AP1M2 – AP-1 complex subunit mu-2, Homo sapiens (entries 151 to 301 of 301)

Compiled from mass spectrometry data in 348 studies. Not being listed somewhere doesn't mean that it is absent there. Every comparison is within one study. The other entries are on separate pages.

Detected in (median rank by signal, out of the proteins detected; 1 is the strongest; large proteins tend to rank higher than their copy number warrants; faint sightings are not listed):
- 2102Ep cells — #1700 of 3200 (1 study)
- Capan-2 cells — #2100 of 4900 (1 study)
- fibroblastic foci — #1600 of 2700 (1 study)
- bronchial epithelial cells (Homo sapiens with Severe acute respiratory syndrome coronavirus 2) — #2200 of 5400 (1 study)
- RMG-1 cells — #1500 of 2500 (1 study)
- induced hepatocytes — #2400 of 5900 (1 study)
- differentiated neurons — #1800 of 3200 (1 study)
- VM-Cub-1 cells — #1500 of 2400 (1 study)
- epidermal keratinocytes — #1800 of 3400 (2 studies, 1500 to 2100)
- liver metastasis — #2600 of 7000 (1 study)
- CaOV3 cells — #2200 of 5000 (1 study)
- EBC-1 cells — #2700 of 7100 (1 study)
- HFE145 cells — #1600 of 2400 (1 study)
- olfactory mucosa — #1800 of 3300 (1 study)
- cerebellum — #2000 of 3900 (1 study)
- thyroid gland — #2100 of 4100 (2 studies, 1900 to 2200)
- brain — #2000 of 3800 (1 study)
- ascending colon — #1600 of 2300 (1 study)
- pancreatic neuroendocrine neoplasm — #2800 of 7000 (1 study)
- pancreatic tumor — #3000 of 8200 (2 studies, 2400 to 3700)
- Merkel cell carcinoma xenograft tumor (Homo sapiens with Mus musculus) — #3500 of 11000 (1 study)
- exocrine pancreas parenchyma — #1700 of 2500 (1 study)
- SCC13 cells — #2200 of 4400 (1 study)
- nasal epithelium ALI culture (Homo sapiens with Severe acute respiratory syndrome coronavirus 2) — #2300 of 4300 (1 study)
- nasal epithelium ALI culture — #2300 of 4300 (1 study)
- esophageal epithelium — #1700 of 2500 (1 study)
- iPSC-derived cardiomyocytes — #3200 of 8600 (2 studies, 3100 to 3300)
- melanoma — #2400 of 4800 (1 study)
- frontal cortex — #2100 of 3700 (1 study)
- lung tumor — #2700 of 5700 (4 studies, 2200 to 3300)
- tumor — #2800 of 6200 (1 study)
- pluripotent stem cells — #2700 of 5600 (1 study)
- NCI-H838 cells — #2000 of 3100 (1 study)
- SW1990 cells — #3000 of 7000 (1 study)
- kidney cortex — #2900 of 6200 (1 study)
- occipital cortex — #2300 of 3800 (1 study)
- Huh7 cells — #3500 of 9000 (2 studies, 1700 to 5300)
- ileum — #2300 of 3500 (1 study)
- KYSE-270 cells — #3600 of 8300 (1 study)
- metastatic pancreatic ductal adenocarcinoma tumor — #3400 of 7000 (1 study)
- lung — #3600 of 7800 (2 studies, 2400 to 4800)
- OKF6/TERT1 cells — #2600 of 4100 (1 study)
- N/TERT keratinocytes — #2800 of 4700 (1 study)
- kidney tubulointerstitium — #3400 of 6800 (1 study)
- naive pluripotent stem cells — #2700 of 4300 (1 study)
- iPSC-derived neurons — #3300 of 6300 (2 studies, 2500 to 4100)
- COR-L24 cells — #3900 of 8500 (1 study)
- oral squamous cell carcinoma — #3000 of 4600 (1 study)
- low-grade serous ovarian carcinoma cell lines — #3300 of 5500 (1 study)
- SW480 cells — #3900 of 7700 (4 studies, 2900 to 4400)
- WaGa cells (Homo sapiens with Merkel cell polyomavirus) — #2900 of 4200 (1 study)
- BT-549 cells — #3400 of 5900 (2 studies, 2800 to 4100)
- craniopharyngioma — #3300 of 5300 (1 study)
- foreskin fibroblasts — #4300 of 9000 (1 study)
- embryoid bodies — #3200 of 4700 (1 study)
- ovarian tumor — #4000 of 7300 (3 studies, 1400 to 4800)
- breast — #3800 of 6600 (2 studies, 3600 to 4100)
- MDA-MB-231 cells — #4100 of 7000 (3 studies, 3000 to 6300)
- choroid plexus organoids — #4000 of 6300 (1 study)
- A375 cells — #4900 of 9000 (1 study)
- skin tumor — #4400 of 6500 (1 study)
- renal proximal tubular epithelial cells — #5100 of 7500 (1 study)
- SK-MEL-28 cells — #6300 of 11000 (1 study)
- renal proximal tubular epithelial cells (Homo sapiens with BK polyomavirus) — #5200 of 7500 (1 study)
- 1321N1 cells — #6400 of 11000 (1 study)

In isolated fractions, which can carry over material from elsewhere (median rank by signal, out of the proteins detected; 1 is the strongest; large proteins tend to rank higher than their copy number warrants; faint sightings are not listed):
- DiFi cells, extracellular nanoparticles — #200 of 1300 (1 study)
- MCF7 cells, extracellular vesicles — #390 of 2600 (1 study)
- LNCaP cells, extracellular vesicles — #590 of 3800 (1 study)
- KM12L4a cells, culture medium — #580 of 2700 (1 study)
- NCI-H358 cells in decellularized lung scaffold, extracellular matrix extract (Homo sapiens with Rattus norvegicus) — #610 of 3000 (1 study)
- HCT116 cells, membranes — #990 of 3800 (1 study)
- LS1034 cells, culture medium — #1400 of 5700 (1 study)
- nasal epithelial cells, mucus — #1200 of 4000 (1 study)

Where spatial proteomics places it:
- cytosol — NCI-H1568 cells

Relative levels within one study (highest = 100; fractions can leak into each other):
- stomach cancer cell lines 100, breast cancer cell lines 99, large intestine cancer cell lines 94, prostate cancer cell lines 81, down to haematopoietic and lymphoid cancer cell lines 29
- MCF7 cells 100, HCC70 cells 93, LCC2 cells 82, SK-BR-3 cells 75, down to BT-549 cells 33
- HCC1419 cells 100, T47D cells 84, MCF7 cells 84, BT-20 cells 67, down to HCC38 cells 27
- induced pluripotent stem cells 100, embryoid bodies 29, foreskin fibroblasts 17
- HT-29 cells 100, induced pluripotent stem cells 92, RKO cells 15
- embryonic stem cells 100, embryoid bodies 60, foreskin fibroblasts 41
- embryoid bodies 100, embryonic stem cells 77, foreskin fibroblasts 41
- TT cells 100, SU.86.86 cells 98, KYSE-270 cells 34, COR-L24 cells 31
- induced pluripotent stem cells 100
- white adipose tissue 100, adipocytes 31, stromal vascular fraction 12
- HCT116 cells 100, HEK293T cells 3, RPE1 cells 3, U2OS cells 2
- HuH-6 cells 100
- MCF7 cells 100, A431 cells 51
- HPAC cells 100, Panc 10.05 cells 53, SW1990 cells 29
- MCF7 cells 100, LNCaP cells 89, K562 cells 11, Jurkat cells 8, down to RKO cells 2
- Huh-6 cells 100
- NCI-H1437 cells culture medium 100, NCI-H1975 cells culture medium 51
- NIH:OVCAR-3 cells 100, CaOV3 cells 50

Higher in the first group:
- 22Rv1 prostate cancer cells vs benign RWPE-1 cells, both in MEM — human 22Rv1 prostate cancer cells vs human RWPE-1 benign prostate epithelial cells — 3.7x (n=3)
- triple-negative breast tumor vs matched adjacent non-tumor tissue — surgically resected breast tissue from patients with triple-negative breast cancer — 2.7x (n=9)
- SARS-CoV-2 infection (24 h) vs mock — human Calu-3 cells — 1.4x (n=3)
- Barrett's esophagus vs normal esophagus — esophageal biopsies from humans — 2.7x (n=5)
- BRG1 knockout after 8 months vs early time point — human HCT116 colorectal cancer cells — 2.2x (n=2)
- 10 µM DUBTAC A1 (48 h) vs DMSO — human Huh7 cells — 1.6x (n=3)
- iPSC 201B7 vs parental dermal fibroblasts — human induced pluripotent stem cells 201B7 vs human dermal fibroblasts HDF1388 in culture — quantified only in iPSC (n=3)
- day 21 of differentiation vs day 0 iPSCs — human Ff-I01 iPSCs differentiated into hepatocyte-like cells in 2D culture — 1.7x (n=3)
- MYLIP knockdown vs non-targeting control — lysosomes isolated by Lyso-IP from human K562 CRISPRi cells (total lysosomal extract) — 1.3x (n=3)
- LNCaP prostate cancer cells vs benign RWPE-1 cells, both in MEM — human LNCaP prostate cancer cells vs human RWPE-1 benign prostate epithelial cells — 3.2x (n=3)
- 10 nM R1881 vs ethanol vehicle — human LNCaP cells grown in charcoal-stripped serum medium — 1.8x (n=3)
- lung tumor vs normal tumor-adjacent tissue — lung tissue of non-small cell lung cancer patients — 1.6x (n=25)
- fibrotic honeycomb airways vs non-fibrotic control airways — airway cells laser-microdissected from human lung tissue sections — 1.5x (n=6)
- day 59 duct-like organoids vs day 13 pancreatic progenitors — pancreatic cells differentiated in vitro from human embryonic stem cell line HUES8 — 1.4x (n=3)
- long-term zinc treatment vs untreated — human PC-3 prostate cancer cells — quantified only in PC-3 zinc (n=3)

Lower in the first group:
- cortical organoids (IDMA medium) vs undifferentiated iPSCs — 10-week cortical organoids differentiated from human induced pluripotent stem cells vs human induced pluripotent stem cells (UCLiOO017-A-1 line) — quantified only in iPSC (n=3)
- 3D bioreactor vs 2D plate culture, supermeres — conditioned medium of human DiFi colorectal cancer cells — 6.4x (n=3)
- embryoid bodies vs iPSCs — embryoid bodies differentiated from human hi12 iPSCs vs human hi12 induced pluripotent stem cells — 3.4x (n=3)
- embryoid body differentiation vs undifferentiated stem cells — embryoid bodies differentiated from human H9 embryonic stem cells vs human H9 embryonic stem cells — 1.7x (n=3)
- 50 µM mitragynine (24 h) vs DMSO vehicle — human HT-29 colorectal adenocarcinoma cells — 1.7x (n=5)
- Ngn2-induced neurons (18 days) vs hiPSCs — human hiPSC-derived Ngn2-induced neurons vs human hiPSCs — 140x (n=2)
- day 2 vs day 0 of neuronal differentiation — H9 human embryonic stem cells differentiating into induced neurons by NGN2 induction — 1.7x (n=2)
- day 4 vs day 0 of neuronal differentiation — H9 human embryonic stem cells differentiating into induced neurons by NGN2 induction — 4.8x (n=2)
- day 6 vs day 0 of neuronal differentiation — H9 human embryonic stem cells differentiating into induced neurons by NGN2 induction — 18x (n=2)
- day 8 vs day 0 of neuronal differentiation — H9 human embryonic stem cells differentiating into induced neurons by NGN2 induction — 62x (n=2); this study has 2 more such comparisons
- day 7 of neuronal induction vs undifferentiated iPSCs — human iPSC-derived cells carrying doxycycline-inducible NGN2, cultured feeder-free — 9.2x (n=3)
- day 14 of neuronal induction vs undifferentiated iPSCs — human iPSC-derived cells carrying doxycycline-inducible NGN2, cultured feeder-free — quantified only in iPSC (n=3)
- day 60 vs day 5 of maturation, cTnC D65A mutant — human iPSC-derived cardiomyocytes — 11x (n=3)
- day 3 of neuronal differentiation vs undifferentiated iPSCs — human KOLF2.1J iPSCs differentiated into neurons in culture — 6.2x (n=5)
- day 7 of neuronal differentiation vs undifferentiated iPSCs — human KOLF2.1J iPSCs differentiated into neurons in culture — 25x (n=5)
- day 10 of neuronal differentiation vs undifferentiated iPSCs — human KOLF2.1J iPSCs differentiated into neurons in culture — 76x (n=5)
- day 14 of neuronal differentiation vs undifferentiated iPSCs — human KOLF2.1J iPSCs differentiated into neurons in culture — 18x (n=5); this study has 2 more such comparisons
- day 3 vs day 0 of doxycycline-induced NGN3 differentiation — human NGN3-inducible iPSC-derived neurons (NGN3m line) differentiated in culture — 3.8x (n=3)
- day 7 of differentiation vs day 0 iPSCs — human Ff-I01 iPSCs differentiated into hepatocyte-like cells in 2D culture — 1.4x (n=3)
- squamous cell carcinoma vs adenocarcinoma — early-stage non-small cell lung cancer tumours — 1.4x (n=32)
- TGF-β1 (10 days) vs untreated — human MCF10A cells — 1.6x (n=2)
- acinar cell carcinoma vs normal — formalin-fixed paraffin-embedded pancreas tissue from people — 2.1x (n=9)
- pancreatoblastoma vs normal — formalin-fixed paraffin-embedded pancreas tissue from people — 1.8x (n=9)
- PC3 prostate cancer cells vs benign RWPE-1 cells, both in MEM — human PC3 prostate cancer cells vs human RWPE-1 benign prostate epithelial cells — 3.6x (n=3)
- 4 days vs 0 min of differentiation — human pluripotent stem cells differentiating into cerebral organoids — 2.1x (n=4)
- 8 days vs 0 min of differentiation — human pluripotent stem cells differentiating into cerebral organoids — 2.4x (n=4)
- SW620 vs SW480 cells — human SW620 colorectal adenocarcinoma cells vs human SW480 colorectal adenocarcinoma cells — 1.9x (n=3)

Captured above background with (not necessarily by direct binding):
- MFN2 pull-down vs IgG control pull-down, in wild-type cells — anti-MFN2 immunoprecipitations from human MShef11 embryonic stem cells vs anti-IgG control immunoprecipitations from human MShef11 embryonic stem cells — 3x (n=3)

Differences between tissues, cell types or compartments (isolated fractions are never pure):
- embryonal carcinoma cells vs foreskin fibroblasts — Homo sapiens — quantified only in EC cells (n=3)
- primary adipocytes vs stromal vascular fraction — Homo sapiens — 2.2x higher (n=7)
- cultured fibroblasts vs cultured keratinocytes — Homo sapiens — quantified only in keratinocytes (n=5)
- exomeres vs extracellular vesicle pellet, 2D culture — conditioned medium of human DiFi colorectal cancer cells — 5.6x higher (n=3)
- supermeres vs extracellular vesicle pellet, 2D culture — conditioned medium of human DiFi colorectal cancer cells — 3.6x higher (n=3)
- supermeres vs extracellular vesicle pellet, 3D culture — conditioned medium of human DiFi colorectal cancer cells — 5.1x lower (n=3)
- embryonic stem cells vs foreskin fibroblasts — Homo sapiens — quantified only in hESCs (n=3)
- epithelium overlying fibroblastic foci vs IPF alveoli — laser-capture microdissected formalin-fixed lung tissue from humans — 2.3x higher (n=11)
- fibroblasts vs iPSCs — Homo sapiens — 5.3x lower (n=3)
- foreskin fibroblasts vs H9 embryonic stem cells — Homo sapiens — 2.4x lower (n=3)
- foreskin fibroblasts vs HS980 embryonic stem cells — Homo sapiens — 1.8x lower (n=3)
- HUVECs vs iPSCs — Homo sapiens — quantified only in iPSC (n=3)
- hiPS cells vs HEK293 cells, both carrying inducible KRAB-dCas9 — Homo sapiens — 53x higher (n=3)
- PC3 vs 22RV1 cells, both vehicle controls in full medium — Homo sapiens — quantified only in 22RV1 control (n=2)
- RKO cells vs iPSCs — Homo sapiens — 5.9x lower (n=3)
- whole adipose tissue vs stromal vascular fraction — Homo sapiens — 5.5x higher (n=7)